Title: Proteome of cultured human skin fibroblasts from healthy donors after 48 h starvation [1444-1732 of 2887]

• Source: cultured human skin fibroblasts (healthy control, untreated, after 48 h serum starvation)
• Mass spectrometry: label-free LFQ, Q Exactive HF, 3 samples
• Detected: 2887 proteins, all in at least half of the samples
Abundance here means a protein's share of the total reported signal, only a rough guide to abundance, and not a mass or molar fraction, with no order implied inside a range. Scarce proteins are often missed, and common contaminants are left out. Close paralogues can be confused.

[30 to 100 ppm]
Symbol,Accession
ABI1,Q8IZP0
ACADSB,P45954
ACAP2,Q15057
ACOT7,O00154
ACSL1,P33121
ACTL6A,O96019
ACTR1B,P42025
ACY1,Q03154
ADPRS,Q9NX46
AGTRAP,Q6RW13
AIMP2,Q13155
ANK2,Q01484
AP1G1,O43747
AP1M1,Q9BXS5
AP3S1,Q92572
APLP2,Q06481
ARPC1A,Q92747
ATP13A1,Q9HD20
ATP6V0A1,Q93050
ATP6V1F,Q16864
ATP6V1G1,O75348
BCAT2,O15382
BCKDHA,P12694
BCKDK,O14874
BCLAF1,Q9NYF8
BID,P55957
BIN1,O00499
BPNT1,O95861
C1orf198,Q9H425
CAPN5,O15484
CARHSP1,Q9Y2V2
CCDC22,O60826
CCDC93,Q567U6
CDH11,P55287
CDIPT,O14735
CDK5RAP3,Q96JB5
CHID1,Q9BWS9
CHMP5,Q9NZZ3
CHMP6,Q96FZ7
CHP1,Q99653
CKAP5,Q14008
CLINT1,Q14677
CLPTM1,O96005
CNRIP1,Q96F85
COA3,Q9Y2R0
COASY,Q13057
COMMD8,Q9NX08
COPS6,Q7L5N1
COPS8,Q99627
COPZ2,Q9P299
CPQ,Q9Y646
CSDE1,O75534
CTSZ,Q9UBR2
CYP51A1,Q16850
DCTN3,O75935
DDX46,Q7L014
DNAJC5,Q9H3Z4
DNAJC8,O75937
DST,Q03001
DTYMK,P23919
DUT,P33316
DYNC1LI1,Q9Y6G9
ECHDC1,Q9NTX5
EHD3,Q9NZN3
EIF4A3,P38919
ELOB,Q15370
ELOC,Q15369
ELOVL1,Q9BW60
ENAH,Q8N8S7
ENDOD1,O94919
ENO2,P09104
EPN1,Q9Y6I3
EPS15,P42566
EPS15L1,Q9UBC2
EPS8,Q12929
EPS8L2,Q9H6S3
ETHE1,O95571
EXOC4,Q96A65
FAH,P16930
FBLN1,P23142
FGF2,P03969
FHL2,Q14192
FKBP15,Q5T1M5
FKBP7,Q9Y680
G3BP2,Q9UN86
GALNS,P34059
GALNT2,Q10471
GCDH,Q92947
GMPPA,Q96IJ6
GMPPB,Q9Y5P6
GOLGB1,Q14789
GOLPH3,Q9H4A6
GORASP2,Q9H8Y8
GPX4,P36969
GPX7,Q96SL4
GSDME,O60443
GUK1,Q16774
GYG1,P46976
H1-0,P07305
HGS,O14964
HMGA1,P17096
HMGB2,P26583
HNRNPDL,O14979
HOOK3,Q86VS8
HSD17B11,Q8NBQ5
HSPG2,P98160
IFIT5,Q13325
ITGA1,P56199
ITGA11,Q9UKX5
ITPA,Q9BY32
KDELR2,P33947
KYAT3,Q6YP21
LAMA4,Q16363
LEMD2,Q8NC56
LNPK,Q9C0E8
LUC7L2,Q9Y383
MAGT1,Q9H0U3
MAP4K4,O95819
MAPK14,Q16539
MAT2B,Q9NZL9
Mbnl1,Q9JKP5
ME1,P48163
MIA3,Q5JRA6
MICAL1,Q8TDZ2
MPDU1,O75352
MRPL13,Q9BYD1
MRPL28,Q13084
MRPS22,P82650
MT-ND4,P03905
MTOR,P42345
MXRA7,P84157
MYL9,P24844
MYLK,Q15746
MYO9B,Q13459
NAE1,Q13564
NAXE,Q8NCW5
NBAS,A2RRP1
NDUFA2,O43678
NDUFA3,O95167
NDUFA6,P56556
NDUFA7,O95182
NDUFB5,O43674
NDUFS4,O43181
NDUFS5,O43920
NDUFS8,O00217
NEDD4,P46934
NEK7,Q8TDX7
NEK9,Q8TD19
NENF,Q9UMX5
NOTCH2,Q04721
NQO2,P16083
NRBP1,Q9UHY1
NSUN2,Q08J23
NT5C,Q8TCD5
NT5C2,P49902
NUCKS1,Q9H1E3
NUP155,O75694
NUP62,P37198
OCC1,Q8TAD7
OSTF1,Q92882
OXSR1,O95747
PARP9,Q8IXQ6
PCNA,P12004
PDAP1,Q13442
PDGFRA,P16234
PDLIM5,Q96HC4
PDP1,Q9P0J1
PFDN5,Q99471
PFDN6,O15212
PIGS,Q96S52
PIP4K2A,P48426
PLAA,Q9Y263
PMM2,O15305
PMPCB,O75439
PNPLA6,Q8IY17
POSTN,Q15063
PPIC,P45877
PPP1R18,Q6NYC8
PPP3R1,P63099
PREP,P48147
PRKACA,P17612
PRKG1,Q13976
PRKRA,O75569
PRMT5,O14744
PRPF19,Q9UMS4
PSMB8,P28062
PTGES,O14684
PTGES3,Q15185
PTMS,P20962
PYCARD,Q9ULZ3
QDPR,P09417
RAB18,Q9NP72
RAB35,Q15286
RAB5A,P20339
RAB8B,Q92930
RAB9A,P51151
RANBP2,P49792
RAP1GDS1,P52306
RBBP4,Q09028
RBM25,P49756
RBMS1,P29558
RCC1,P18754
RDH11,Q8TC12
RNF213,Q63HN8
ROCK1,Q13464
RPA1,P27694
RPS27L,Q71UM5
RRAGA,Q7L523
RUFY1,Q96T51
SAR1B,Q9Y6B6
SART3,Q15020
SCAMP2,O15127
SEC13,P55735
SEC16A,O15027
SEC23IP,Q9Y6Y8
SEC62,Q99442
SEC63,Q9UGP8
SEL1L,Q9UBV2
SELENBP1,Q13228
SERPINE1,P05121
SF3B3,Q15393
SIGMAR1,Q99720
SKIC3,Q6PGP7
SLC16A1,P53985
SLC16A3,O15427
SLC25A22,Q9H936
SLC25A4,P12235
SLC39A14,Q15043
SLC44A1,Q8WWI5
SMARCD3/SMARCD1/SMARCD2,Q6STE5
SMC3,Q9UQE7
SMS,P52788
SNAP23,O00161
SNRNP70,P08621
SNRPD3,P62318
SNTB2,Q13425
SPTLC1,O15269
SRP9,P49458
SRRT,Q9BXP5
SRSF6,Q13247
SRSF7,Q16629
STAM,Q92783
STK24,Q9Y6E0
STMN1,P16949
STT3B,Q8TCJ2
STX8,Q9UNK0
SUGT1,Q9Y2Z0
SVIL,O95425
TAP2,Q03519
TAPBP,O15533
TBC1D5,Q92609
TBCB,Q99426
TBCD,Q9BTW9
TECR,Q9NZ01
THOP1,P52888
TIMM13,Q9Y5L4
TIMP3,P35625
TIPRL,O75663
TM9SF3,Q9HD45
TMED4,Q7Z7H5
TMED5,Q9Y3A6
TMED7,Q9Y3B3
TMEM165,Q9HC07
TMEM33,P57088
TMSB10,P63313
TP53I3,Q53FA7
TPBG,Q13641
TSFM,P43897
TSNAX,Q99598
TST,Q16762
TXNDC12,O95881
U2AF1,Q01081
UAP1L1,Q3KQV9
UBA3,Q8TBC4
UBE2K,P61086
UBXN4,Q92575
UNC45A,Q9H3U1
UROD,P06132
VCAN,P13611
VPS33A,Q96AX1
VPS35L,Q7Z3J2
VTA1,Q9NP79
VTI1B,Q9UEU0
WASF2,A2VDK6
XPO7,Q9UIA9
XRN2,Q9H0D6
YBX3,P16989
YKT6,O15498
ZC3HAV1,Q7Z2W4